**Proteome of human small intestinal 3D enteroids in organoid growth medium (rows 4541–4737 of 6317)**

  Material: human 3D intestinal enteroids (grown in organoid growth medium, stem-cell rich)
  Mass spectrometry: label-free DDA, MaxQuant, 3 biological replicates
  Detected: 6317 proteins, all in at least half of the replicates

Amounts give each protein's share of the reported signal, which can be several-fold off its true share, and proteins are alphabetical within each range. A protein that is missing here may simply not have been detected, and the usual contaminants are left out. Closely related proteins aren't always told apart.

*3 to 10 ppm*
Alanyl-tRNA editing protein Aarsd1 (AARSD1); Beta-actin-like protein 2 (ACTBL2); Acylphosphatase-2 (ACYP2); Aftiphilin (AFTPH); Arf-GAP with GTPase, ANK repeat and PH domain-containing protein 3 (AGAP3); Protein argonaute-1 (AGO1); A-kinase anchor protein 12 (AKAP12); N-acetylglucosamine-6-phosphate deacetylase (AMDHD2); Anaphase-promoting complex subunit 4 (ANAPC4); Anaphase-promoting complex subunit 5 (ANAPC5); Aquaporin-1 (AQP1); ADP-ribosylation factor GTPase-activating protein 1 (ARFGAP1); Protein ARK2N (ARK2N); cAMP-regulated phosphoprotein 19 (ARPP19); Arylsulfatase D (ARSD); Phospholipid-transporting ATPase IH (ATP11A); Galactosylgalactosylxylosylprotein 3-beta-glucuronosyltransferase 3 (B3GAT3); N-acetyllactosaminide beta-1,3-N-acetylglucosaminyltransferase 3 (B3GNT3); C1GALT1-specific chaperone 1 (C1GALT1C1); Calpain-15 (CAPN15); Caspase-4 (CASP4); Coiled-coil domain-containing protein 12 (CCDC12); Coiled-coil domain-containing protein 93 (CCDC93); Copper chaperone for superoxide dismutase (CCS); Vacuolar fusion protein CCZ1 homolog B (CCZ1B/CCZ1); CD82 antigen (CD82); Cytidine deaminase (CDA); Cdc42 effector protein 1 (CDC42EP1).
CDC42 small effector protein 2 (CDC42SE2); Cilia- and flagella-associated protein 298 (CFAP298); Chromosome transmission fidelity protein 18 homolog (CHTF18); Cytosolic iron-sulfur assembly component 3 (CIAO3); Calsyntenin-1 (CLSTN1); CCR4-NOT transcription complex subunit 6-like (CNOT6L/CNOT6); Cordon-bleu protein-like 1 (COBLL1); COP9 signalosome complex subunit 9 (COPS9); Protein crumbs homolog 3 (CRB3); Peroxisomal carnitine O-octanoyltransferase (CROT); Quinone oxidoreductase-like protein 1 (CRYZL1); CTD small phosphatase-like protein (CTDSPL); Pre-mRNA-splicing factor CWC22 homolog (CWC22); Aromatic-L-amino-acid decarboxylase (DDC); ATP-dependent RNA helicase DDX51 (DDX51); Probable ATP-dependent RNA helicase DDX56 (DDX56); ATP synthase subunit s, mitochondrial (DMAC2L); Deoxynucleotidyltransferase terminal-interacting protein 2 (DNTTIP2); UDP-N-acetylglucosamine--dolichyl-phosphate N-acetylglucosaminephosphotransferase (DPAGT1); Dipeptidase 1 (DPEP1); Dihydropyrimidinase-related protein 3 (DPYSL3); Dymeclin (DYM); Eukaryotic translation initiation factor 1b (EIF1B); Exonuclease 3'-5' domain-containing protein 2 (EXD2); Phenylalanine--tRNA ligase, mitochondrial (FARS2); Ferredoxin-2, mitochondrial (FDX2); Fibronectin type III domain-containing protein 3B (FNDC3B); Protein farnesyltransferase subunit beta (FNTB).
Protein FRG1 (FRG1); FERM domain-containing protein 5 (FRMD5); GDP-D-glucose phosphorylase 1 (GDPGP1); Gem-associated protein 2 (GEMIN2); FAD-linked sulfhydryl oxidase ALR (GFER); DNA replication complex GINS protein SLD5 (GINS4); Vesicle transport protein GOT1B (GOLT1B); General transcription factor 3C polypeptide 3 (GTF3C3); Intracellular hyaluronan-binding protein 4 (HABP4); 5'-deoxynucleotidase HDDC2 (HDDC2); Probable E3 ubiquitin-protein ligase HERC1 (HERC1); Protein Hikeshi (HIKESHI); HLA class I histocompatibility antigen, alpha chain F (HLA-F); Abasic site processing protein HMCES (HMCES); HCLS1-binding protein 3 (HS1BP3); Hyccin 2 (HYCC2); Immunoglobulin superfamily member 3 (IGSF3); Phosphatidylinositol 3,4,5-trisphosphate 5-phosphatase 2 (INPPL1); Integrator complex subunit 10 (INTS10); Integrator complex subunit 9 (INTS9); Insulin receptor substrate 1 (IRS1); BTB/POZ domain-containing protein KCTD3 (KCTD3); Kelch-like ECH-associated protein 1 (KEAP1); Kinesin-like protein KIF23 (KIF23); Kinesin-like protein KIF3A (KIF3A); Lysine-rich nucleolar protein 1 (KNOP1); Galectin-8 (LGALS8); Galectin-related protein (LGALSL).
Lysyl oxidase homolog 4 (LOXL4); Protein LSM12 (LSM12); Latexin (LXN); Mucosa-associated lymphoid tissue lymphoma translocation protein 1 (MALT1); Mannosyl-oligosaccharide 1,2-alpha-mannosidase IB (MAN1A2); Mitogen-activated protein kinase kinase kinase 2 (MAP3K2); Mitogen-activated protein kinase kinase kinase kinase 4 (MAP4K4); Mediator of RNA polymerase II transcription subunit 30 (MED30); Ribosome assembly protein METTL17, mitochondrial (METTL17); Mitofusin-1 (MFN1); Mitotic deacetylase-associated SANT domain protein (MIDEAS); MOB kinase activator 3A (MOB3A); Small ribosomal subunit protein bS18m (MRPS18C); Magnesium transporter MRS2 homolog, mitochondrial (MRS2); Mitochondrial peptide methionine sulfoxide reductase (MSRA); Protein misato homolog 1 (MSTO1); NADH-ubiquinone oxidoreductase chain 4 (MT-ND4); Metastasis-associated protein MTA3 (MTA3); Mitochondrial fission regulator 1-like (MTFR1L); Microsomal triglyceride transfer protein large subunit (MTTP); Myogenesis-regulating glycosidase (MYORG); N-alpha-acetyltransferase 30 (NAA30); NADH dehydrogenase [ubiquinone] 1 subunit C1, mitochondrial (NDUFC1); Sialidase-1 (NEU1); NF-kappa-B inhibitor beta (NFKBIB); Non-homologous end-joining factor 1 (NHEJ1); Nidogen-2 (NID2); BOS complex subunit NOMO1 (NOMO1).
Uridine diphosphate glucose pyrophosphatase NUDT14 (NUDT14); Mitochondrial coenzyme A diphosphatase NUDT8 (NUDT8); Origin recognition complex subunit 5 (ORC5); OTU domain-containing protein 4 (OTUD4); Phosphofurin acidic cluster sorting protein 1 (PACS1); Peptidyl-glycine alpha-amidating monooxygenase (PAM); Lymphokine-activated killer T-cell-originated protein kinase (PBK); Pre-mRNA cleavage complex 2 protein Pcf11 (PCF11); Geranylgeranyl transferase type-1 subunit beta (PGGT1B); PHD finger protein 14 (PHF14); PHD finger protein 3 (PHF3); Pleckstrin homology-like domain family A member 2 (PHLDA2); Phytanoyl-CoA dioxygenase, peroxisomal (PHYH); Phosphatidylinositol 5-phosphate 4-kinase type-2 beta (PIP4K2B); Plasmolipin (PLLP); DNA polymerase subunit gamma-1 (POLG); DNA-directed RNA polymerase I subunit RPA1 (POLR1A); DNA-directed RNA polymerases I, II, and III subunit RPABC2 (POLR2F); Nuclear envelope pore membrane protein POM 121 (POM121); Protein O-linked-mannose beta-1,4-N-acetylglucosaminyltransferase 2 (POMGNT2); POU domain, class 2, transcription factor 1 (POU2F1); Serine/threonine-protein phosphatase 2A 65 kDa regulatory subunit A beta isoform (PPP2R1B); Serine/threonine-protein phosphatase 4 regulatory subunit 3B (PPP4R3B); Protein kinase C zeta type (PRKCZ); Proteasome assembly chaperone 4 (PSMG4); Protein-tyrosine kinase 2-beta (PTK2B); Ras-related protein Rab-22A (RAB22A); Ras-related protein Rab-2B (RAB2B).
Ras-related protein Rab-3A (RAB3A); Rab5 GDP/GTP exchange factor (RABGEF1); Guanine nucleotide exchange factor MSS4 (RABIF); Retinoblastoma-associated protein (RB1); Recombining binding protein suppressor of hairless (RBPJ); Reticulophagy regulator 2 (RETREG2); Riboflavin kinase (RFK); RanBP2-like and GRIP domain-containing protein 3 (RGPD3/RGPD1/RGPD2); E3 ubiquitin-protein ligase RNF123 (RNF123); R-spondin-1 (RSPO1); Runt-related transcription factor 1 (RUNX1); SR-related and CTD-associated factor 8 (SCAF8); SAGA-associated factor 29 (SGF29); SH2 domain-containing protein 3A (SH2D3A); SH3 domain-containing protein 19 (SH3D19); SH3 and PX domain-containing protein 2A (SH3PXD2A); Natural resistance-associated macrophage protein 2 (SLC11A2); CMP-sialic acid transporter (SLC35A1); Survival motor neuron protein (SMN1); Ankyrin repeat domain-containing protein SOWAHC (SOWAHC); Sperm-associated antigen 7 (SPAG7); Protein SPT2 homolog (SPTY2D1); Syntaxin-binding protein 6 (STXBP6); Synaptojanin-2 (SYNJ2); Transforming acidic coiled-coil-containing protein 2 (TACC2); Serine/threonine-protein kinase TAO1 (TAOK1); TBC1 domain family member 22A (TBC1D22A); Mitochondrial import inner membrane translocase subunit Tim8 A (TIMM8A).
Transmembrane and coiled-coil domain protein 3 (TMCC3); Transmembrane protein 179B (TMEM179B); Trimeric intracellular cation channel type B (TMEM38B); TOX high mobility group box family member 4 (TOX4); Trafficking protein particle complex subunit 1 (TRAPPC1); Trafficking protein particle complex subunit 13 (TRAPPC13); Three-prime repair exonuclease 1 (TREX1); E3 ubiquitin-protein ligase TRIM32 (TRIM32); tRNA (adenine(58)-N(1))-methyltransferase, mitochondrial (TRMT61B); TSC22 domain family protein 4 (TSC22D4); Thioredoxin-like protein 4A (TXNL4A); Ubiquitin-conjugating enzyme E2 A (UBE2A); Ubiquitin-like domain-containing CTD phosphatase 1 (UBLCP1); E3 ubiquitin-protein ligase UBR3 (UBR3); Ubiquitin carboxyl-terminal hydrolase 3 (USP3); Vacuolar protein sorting-associated protein 11 homolog (VPS11); Vacuolar protein sorting-associated protein 37A (VPS37A); WASH complex subunit 3 (WASHC3); WD repeat and HMG-box DNA-binding protein 1 (WDHD1); WD repeat-containing protein 26 (WDR26); GATOR2 complex protein WDR59 (WDR59); WD repeat domain phosphoinositide-interacting protein 2 (WIPI2); Bifunctional 3'-5' exonuclease/ATP-dependent helicase WRN (WRN); Zinc finger MIZ domain-containing protein 1 (ZMIZ1/ZMIZ2); Zinc finger MYM-type protein 2 (ZMYM2); Zinc finger protein 592 (ZNF592); Zinc-regulated GTPase metalloprotein activator 1C (ZNG1C/ZNG1B/ZNG1A/…); Protein ZNRD2 (ZNRD2).
Protein zwilch homolog (ZWILCH).